## Omega-amidase NIT2 (NIT2) in Bos taurus [Q2T9R6]

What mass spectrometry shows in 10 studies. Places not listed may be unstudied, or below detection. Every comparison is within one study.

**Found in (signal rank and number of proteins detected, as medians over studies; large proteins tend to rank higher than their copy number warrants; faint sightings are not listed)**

* liver  rank 210 of 720 (1 study)
* sperm  rank 440 of 2500 (1 study)
* kidney  rank 640 of 5200 (1 study)
* submandibular gland  rank 840 of 3100 (1 study)
* rumen wall  rank 360 of 560 (1 study)
* 4-6 cell embryo  rank 750 of 1600 (1 study)
* oocytes  rank 550 of 840 (1 study)
* 8-12 cell embryo  rank 780 of 1600 (1 study)
* embryo  rank 950 of 1700 (1 study)
* arcuate nucleus  rank 1500 of 4300 (1 study)
* rumen epithelium  rank 2000 of 3000 (1 study)

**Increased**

* conventional differentiation medium vs undifferentiated myoblasts in myoblast medium, in primary bovine myoblast lines derived from skeletal muscle and expanded in culture: 2x (n=2)